== Helicobacter pylori fabB (3-oxoacyl-[acyl-carrier-protein] synthase 2) [Q9ZLS2] ==

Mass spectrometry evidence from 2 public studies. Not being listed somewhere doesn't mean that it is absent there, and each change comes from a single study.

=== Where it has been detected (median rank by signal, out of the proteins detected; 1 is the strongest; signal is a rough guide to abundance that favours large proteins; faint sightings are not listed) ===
- cultured cells; #150 of 1100 (1 study)

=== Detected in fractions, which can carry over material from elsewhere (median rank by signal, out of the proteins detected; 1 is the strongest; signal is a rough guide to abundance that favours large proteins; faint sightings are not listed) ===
- cultured cells, shaving supernatant; #81 of 800 (1 study)

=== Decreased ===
- shaving supernatant of live Helicobacter pylori strain J99 cells; trypsin shaving vs no trypsin, 10 min, unfixed cells: 1.6x (n=4)
- Helicobacter pylori ATCC 43504 cultures; luteolin (32 ug/ml, 24 h) vs DMSO: 2.3x (n=3)